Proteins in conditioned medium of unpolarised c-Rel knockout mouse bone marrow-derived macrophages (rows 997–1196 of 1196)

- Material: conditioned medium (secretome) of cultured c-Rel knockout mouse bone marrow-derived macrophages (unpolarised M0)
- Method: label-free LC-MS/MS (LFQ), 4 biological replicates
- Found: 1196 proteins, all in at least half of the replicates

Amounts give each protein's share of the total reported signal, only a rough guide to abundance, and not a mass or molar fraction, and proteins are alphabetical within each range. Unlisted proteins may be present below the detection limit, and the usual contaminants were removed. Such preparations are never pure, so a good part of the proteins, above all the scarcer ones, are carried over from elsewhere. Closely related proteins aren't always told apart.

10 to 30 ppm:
- BRISC complex subunit Abraxas 2 (Abraxas2)	known location: cytoplasm and nucleus
- 3-ketoacyl-CoA thiolase A, peroxisomal (Acaa1a/Acaa1b)	known location: peroxisome
- Adenosine kinase (Adk)	known location: nucleus and cytoplasm
- ADP-ribosylhydrolase ARH3 (Adprs)	known location: nucleus and cytoplasm
- CD166 antigen (Alcam)	known location: cell membrane and cell projection
- Cytosolic 10-formyltetrahydrofolate dehydrogenase (Aldh1l1)	known location: cytoplasm and cytosol
- THO complex subunit 4 (Alyref/Alyref2)	known location: nucleus and cytoplasm
- AP-1 complex subunit mu-1 (Ap1m1)	known location: Golgi and cytoplasmic vesicle
- Apoptosis inhibitor 5 (Api5)	known location: nucleus and cytoplasm
- ADP-ribosylation factor 6 (Arf6)	known location: cytoplasm and cytosol
- BRISC and BRCA1-A complex member 1 (Babam1)	known location: cytoplasm and nucleus
- BRISC and BRCA1-A complex member 2 (Babam2)	known location: cytoplasm and nucleus
- Serine hydrolase BPHL (Bphl)	known location: mitochondrion
- Tyrosine-protein kinase BTK (Btk)	known location: cytoplasm and cell membrane
- Caspase-1 (Casp1)	known location: cytoplasm and cell membrane
- Coiled-coil domain-containing protein 22 (Ccdc22)	known location: endosome and cytoplasm
- CD44 antigen (Cd44)	known location: cell membrane and cell projection
- CD81 antigen (Cd81)	known location: cell membrane and basolateral cell membrane
- Rab proteins geranylgeranyltransferase component A 1 (Chm)	known location: cytoplasm and cytosol
- N-acylneuraminate cytidylyltransferase (Cmas)	known location: nucleus
- Collagen alpha-1(XVIII) chain (Col18a1)	known location: secreted and extracellular space
- Catechol O-methyltransferase (Comt)	known location: cytoplasm and cell membrane
- COP9 signalosome complex subunit 2 (Cops2)	known location: cytoplasm and nucleus
- COP9 signalosome complex subunit 5 (Cops5)	known location: cytoplasm and cytosol
- COP9 signalosome complex subunit 8 (Cops8)	known location: cytoplasm and nucleus
- Carnitine O-acetyltransferase (Crat)	known location: endoplasmic reticulum and peroxisome
- Crk-like protein (Crkl)
- Peroxisomal carnitine O-octanoyltransferase (Crot)	known location: peroxisome
- Quinone oxidoreductase-like protein 1 (Cryzl1)	known location: early endosome
- Cold shock domain-containing protein E1 (Csde1)	known location: cytoplasm and stress granule
- Casein kinase II subunit alpha (Csnk2a1)	known location: nucleus
- Cullin-3 (Cul3)	known location: nucleus and Golgi
- DAZ-associated protein 1 (Dazap1)	known location: cytoplasm and nucleus
- Dynactin subunit 4 (Dctn4)	known location: cytoplasm and cytoskeleton
- L-xylulose reductase (Dcxr)	known location: membrane and apical cell membrane
- Protein DDI1 homolog 2 (Ddi2)	known location: cytoplasm and cytosol
- Nucleolar RNA helicase 2 (Ddx21)	known location: nucleus and nucleolus
- Dedicator of cytokinesis protein 2 (Dock2)	known location: endomembrane system and cytoplasm
- Dipeptidase 2 (Dpep2)	known location: membrane
- Eukaryotic translation initiation factor 2 subunit 3, Y-linked (Eif2s3y)
- Eukaryotic initiation factor 4A-III (Eif4a3)	known location: nucleus and cytoplasm
- Eukaryotic translation initiation factor 4 gamma 1 (Eif4g1)	known location: cytoplasm and nucleus
- Eukaryotic translation initiation factor 4H (Eif4h)	known location: cytoplasm and perinuclear region
- Engulfment and cell motility protein 1 (Elmo1)	known location: cytoplasm and cell membrane
- Phenylalanine--tRNA ligase alpha subunit (Farsa)	known location: cytoplasm
- Flap endonuclease 1 (Fen1)	known location: nucleus and nucleolus
- Glutamine amidotransferase-like class 1 domain-containing protein 1 (Gatd1)	known location: secreted and early endosome
- ATPase GET3 (Get3)	known location: cytoplasm and endoplasmic reticulum
- Glycolipid transfer protein (Gltp)	known location: cytoplasm
- Glycerol-3-phosphate dehydrogenase 1-like protein (Gpd1l)	known location: cytoplasm
- Glyoxylate reductase/hydroxypyruvate reductase (Grhpr)
- Heat shock 70 kDa protein 1A (Hspa1a/Hspa1b)	known location: cytoplasm and nucleus
- Interleukin enhancer-binding factor 2 (Ilf2)	known location: nucleus and nucleolus
- Inositol monophosphatase 2 (Impa2)	known location: cytoplasm
- Inositol polyphosphate 1-phosphatase (Inpp1)
- Isochorismatase domain-containing protein 1 (Isoc1)
- Jupiter microtubule associated homolog 1 (Jpt1)	known location: nucleus and cytoplasm
- Importin subunit alpha-1 (Kpna2)	known location: cytoplasm and nucleus
- Importin subunit alpha-4 (Kpna3)	known location: cytoplasm and nucleus
- Importin subunit alpha-3 (Kpna4)	known location: cytoplasm and nucleus
- Endoribonuclease LACTB2 (Lactb2)	known location: mitochondrion
- Leucine--tRNA ligase, cytoplasmic (Lars1)	known location: cytoplasm
- U6 snRNA-associated Sm-like protein LSm8 (Lsm8)	known location: nucleus
- Putative RNA-binding protein Luc7-like 2 (Luc7l2)	known location: nucleus and nucleoplasm
- Methionine--tRNA ligase, cytoplasmic (Mars1)	known location: cytoplasm and cytosol
- Methionine adenosyltransferase 2 subunit beta (Mat2b)
- DNA replication licensing factor MCM5 (Mcm5)	known location: nucleus and chromosome
- Malignant T-cell-amplified sequence 1 (Mcts1/Mcts2)	known location: cytoplasm
- Magnesium-dependent phosphatase 1 (Mdp1)
- Mannose-6-phosphate isomerase (Mpi)	known location: cytoplasm
- Unconventional myosin-XVIIIa (Myo18a)	known location: Golgi and cytoplasm
- N-alpha-acetyltransferase 50 (Naa50)	known location: cytoplasm and nucleus
- NAD kinase (Nadk)
- ATP-dependent (S)-NAD(P)H-hydrate dehydratase (Naxd)	known location: mitochondrion
- Protein Niban 1 (Niban1)	known location: cytoplasm and membrane
- Neuropilin-2 (Nrp2)	known location: membrane
- Platelet-activating factor acetylhydrolase IB subunit alpha1 (Pafah1b3)	known location: cytoplasm
- Programmed cell death protein 5 (Pdcd5)
- Programmed cell death protein 6 (Pdcd6)	known location: endoplasmic reticulum and cytoplasmic vesicle
- Prefoldin subunit 2 (Pfdn2)	known location: nucleus and cytoplasm
- Prefoldin subunit 5 (Pfdn5)	known location: nucleus
- Glucose 1,6-bisphosphate synthase (Pgm2l1)	known location: cytoplasm and cytosol
- PHD finger-like domain-containing protein 5A (Phf5a)	known location: nucleus
- 5'-3' exonuclease PLD3 (Pld3)	known location: endoplasmic reticulum and lysosome
- NADPH--cytochrome P450 reductase (Por)	known location: endoplasmic reticulum
- Protein phosphatase 1G (Ppm1g)	known location: nucleus and membrane
- Protein kinase C delta type (Prkcd)	known location: cytoplasm and perinuclear region
- Ribose-phosphate pyrophosphokinase 1 (Prps1)
- Proteasome activator complex subunit 3 (Psme3)	known location: nucleus and cytoplasm
- Putative peptidyl-tRNA hydrolase PTRHD1 (Ptrhd1)
- Ras-related protein Rab-2A (Rab2a)	known location: endoplasmic reticulum and melanosome
- Geranylgeranyl transferase type-2 subunit alpha (Rabggta)
- Ran-binding protein 3 (Ranbp3)	known location: cytoplasm and nucleus
- Ran GTPase-activating protein 1 (Rangap1)	known location: cytoplasm and nucleus
- E3 ubiquitin-protein ligase RBX1 (Rbx1)	known location: cytoplasm and nucleus
- Reticulocalbin-2 (Rcn2)	known location: endoplasmic reticulum
- Oligoribonuclease, mitochondrial (Rexo2)	known location: mitochondrion and cytoplasm
- Regulator of G-protein signaling 10 (Rgs10)	known location: cytoplasm and cytosol
- Antiviral innate immune response receptor RIG-I (Rigi)	known location: cytoplasm and cell projection
- Ribulose-phosphate 3-epimerase (Rpe)
- Ribose-5-phosphate isomerase (Rpia)
- Selenide, water dikinase 1 (Sephs1)	known location: cell membrane and nucleus
- U5 small nuclear ribonucleoprotein 200 kDa helicase (Snrnp200)	known location: nucleus
- Small nuclear ribonucleoprotein E (Snrpe)	known location: cytoplasm and cytosol
- Small nuclear ribonucleoprotein G (Snrpg)	known location: cytoplasm and cytosol
- Sorting nexin-6 (Snx6)	known location: early endosome membrane and cytoplasmic vesicle
- Serine/arginine-rich splicing factor 5 (Srsf5)	known location: nucleus
- Serine/threonine-protein kinase 24 (Stk24)	known location: cytoplasm and nucleus
- Serine/threonine-protein kinase TAO3 (Taok3)	known location: cytoplasm and cell membrane
- Thyroid hormone receptor-associated protein 3 (Thrap3)	known location: nucleus and nucleoplasm
- THUMP domain-containing protein 1 (Thumpd1)
- Thiamine pyrophosphokinase 1 (Tpk1)
- NEDD8-activating enzyme E1 catalytic subunit (Uba3)
- Ubiquitin-like modifier-activating enzyme 5 (Uba5)	known location: cytoplasm and nucleus
- NEDD8-conjugating enzyme Ubc12 (Ube2m)
- Ubiquitin-protein ligase E3A (Ube3a)	known location: cytoplasm and nucleus
- Ubiquilin-1 (Ubqln1)	known location: nucleus and cytoplasm
- Ubiquilin-2 (Ubqln2)	known location: cytoplasm and nucleus
- Ubiquitin carboxyl-terminal hydrolase isozyme L5 (Uchl5)	known location: cytoplasm and nucleus
- Regulator of nonsense transcripts 1 (Upf1)	known location: cytoplasm and p-body
- Ubiquitin carboxyl-terminal hydrolase 15 (Usp15)	known location: cytoplasm and nucleus
- Vacuolar protein sorting-associated protein 11 homolog (Vps11)	known location: late endosome membrane and lysosome
- Vacuolar protein sorting-associated protein 26C (Vps26c)	known location: endosome
- WD repeat-containing protein 82 (Wdr82)	known location: nucleus and chromosome
- Exportin-7 (Xpo7)	known location: cytoplasm and nucleus
- Exportin-T (Xpot)	known location: nucleus and cytoplasm
- Zyxin (Zyx)	known location: cytoplasm and cytoskeleton

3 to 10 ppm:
- Golgi resident protein GCP60 (Acbd3)	known location: Golgi and mitochondrion
- Acyl-coenzyme A thioesterase 2, mitochondrial (Acot2/Acot1)	known location: mitochondrion
- Lysophosphatidic acid phosphatase type 6 (Acp6)	known location: mitochondrion
- Actin-related protein 10 (Actr10)	known location: cytoplasm and cytoskeleton
- Aminoacylase-1 (Acy1)	known location: cytoplasm
- 2-aminoethanethiol dioxygenase (Ado)
- Proteasomal ubiquitin receptor ADRM1 (Adrm1)	known location: cytoplasm and nucleus
- AP-3 complex subunit delta-1 (Ap3d1)	known location: cytoplasm and Golgi
- Rho guanine nucleotide exchange factor 7 (Arhgef7)	known location: cell junction and focal adhesion
- E3 ubiquitin-protein ligase ARIH1 (Arih1)	known location: cytoplasm and nucleus
- Bridging integrator 2 (Bin2)	known location: cytoplasm and cell projection
- Complement C1q tumor necrosis factor-related protein 3 (C1qtnf3)	known location: secreted
- Calpain-1 catalytic subunit (Capn1)	known location: cytoplasm and cell membrane
- Carbonyl reductase [NADPH] 2 (Cbr2)	known location: mitochondrion
- COMM domain-containing protein 3 (Commd3)	known location: cytoplasm and nucleus
- COMM domain-containing protein 9 (Commd9)	known location: nucleus and cytoplasmic vesicle
- COP9 signalosome complex subunit 6 (Cops6)	known location: cytoplasm and nucleus
- Quinone oxidoreductase (Cryz)	known location: cytoplasm
- Protein DEK (Dek)	known location: nucleus
- Dynamin-1-like protein (Dnm1l)	known location: cytoplasm and cytosol
- DNA (cytosine-5)-methyltransferase 1 (Dnmt1)	known location: nucleus and cytoplasm
- Dipeptidyl peptidase 9 (Dpp9)	known location: cytoplasm and cytosol
- Dynein light chain Tctex-type 1 (Dynlt1)	known location: Golgi and cytoplasm
- EARP and GARP complex-interacting protein 1 (Eipr1)	known location: Golgi
- ERO1-like protein alpha (Ero1a)	known location: endoplasmic reticulum and Golgi
- FK506-binding protein 15 (Fkbp15)	known location: cytoplasm and cell projection
- Filamin-B (Flnb)	known location: cytoplasm and cell cortex
- Protein farnesyltransferase/geranylgeranyltransferase type-1 subunit alpha (Fnta)
- Mannose-1-phosphate guanylyltransferase regulatory subunit alpha (Gmppa)	known location: cytoplasm
- Tyrosine-protein kinase HCK (Hck)	known location: cytoplasmic vesicle and secretory vesicle
- Hexokinase-2 (Hk2)	known location: mitochondrion and cytoplasm
- High mobility group protein HMGI-C (Hmga2)	known location: nucleus
- Histamine N-methyltransferase (Hnmt)	known location: cytoplasm
- Heterogeneous nuclear ribonucleoprotein D-like (Hnrnpdl)	known location: nucleus and cytoplasm
- Hippocalcin-like protein 1 (Hpcal1)	known location: membrane
- E3 ubiquitin-protein ligase HUWE1 (Huwe1)	known location: cytoplasm and nucleus
- Interleukin enhancer-binding factor 3 (Ilf3)	known location: nucleus and nucleolus
- Importin-9 (Ipo9)	known location: cytoplasm and nucleus
- Ubiquitin-like protein ISG15 (Isg15)	known location: cytoplasm and secreted
- Isochorismatase domain-containing protein 2A (Isoc2a)	known location: cytoplasm and nucleus
- Integrin beta-1 (Itgb1)	known location: cell membrane and cell projection
- Kinesin light chain 1 (Klc1)	known location: cell projection and growth cone
- Leucine-rich repeat-containing protein 47 (Lrrc47)
- Myristoylated alanine-rich C-kinase substrate (Marcks)	known location: cell membrane and cytoplasm
- Lactadherin (Mfge8)	known location: membrane and secreted
- MOB kinase activator 1A (Mob1a/Mob1b)
- Neutrophil cytosol factor 4 (Ncf4)	known location: cytoplasm and cytosol
- Nestin (Nes)
- Nischarin (Nisch)	known location: cell membrane and cytoplasm
- Oxysterol-binding protein-related protein 8 (Osbpl8)	known location: endoplasmic reticulum and nucleus
- Prolyl 4-hydroxylase subunit alpha-1 (P4ha1)	known location: endoplasmic reticulum
- PDZ and LIM domain protein 5 (Pdlim5)	known location: postsynaptic density and presynapse
- Phosphoribosyl pyrophosphate synthase-associated protein 2 (Prpsap2)
- Paraspeckle component 1 (Pspc1)	known location: nucleus and nucleolus
- Ras-related protein Rab-10 (Rab10)	known location: cytoplasmic vesicle membrane and Golgi
- Rho-related GTP-binding protein RhoG (Rhog)	known location: cell membrane
- Splicing factor 3B subunit 4 (Sf3b4)	known location: nucleus
- Small glutamine-rich tetratricopeptide repeat-containing protein alpha (Sgta)	known location: cytoplasm and nucleus
- C-Jun-amino-terminal kinase-interacting protein 4 (Spag9)	known location: cytoplasm and perinuclear region
- Signal recognition particle 19 kDa protein (Srp19)	known location: cytoplasm and nucleus
- Serine/arginine repetitive matrix protein 2 (Srrm2)	known location: nucleus
- Signal-transducing adaptor protein 1 (Stap1)	known location: nucleus and cytoplasm
- Protein SGT1 homolog (Sugt1)	known location: cytoplasm and nucleus
- Tubulin-folding cofactor B (Tbcb)	known location: cytoplasm and cytoskeleton
- Transportin-3 (Tnpo3)	known location: nucleus and cytoplasm
- Trafficking protein particle complex subunit 3 (Trappc3)	known location: Golgi and endoplasmic reticulum
- Triggering receptor expressed on myeloid cells 2 (Trem2)	known location: cell membrane and secreted
- Tubulin--tyrosine ligase-like protein 12 (Ttll12)	known location: cytoplasm and midbody
- Prefoldin subunit 3 (Vbp1)	known location: cytoplasm and nucleus
- Vacuolar protein sorting-associated protein 33A (Vps33a)	known location: cytoplasmic vesicle and late endosome membrane
- WD repeat-containing protein 26 (Wdr26)	known location: cytoplasm and nucleus

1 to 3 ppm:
- ADP-ribosylation factor-like protein 2 (Arl2)	known location: mitochondrion and cytoplasm
- Nucleobindin-2 (Nucb2)	known location: cytoplasm and perikaryon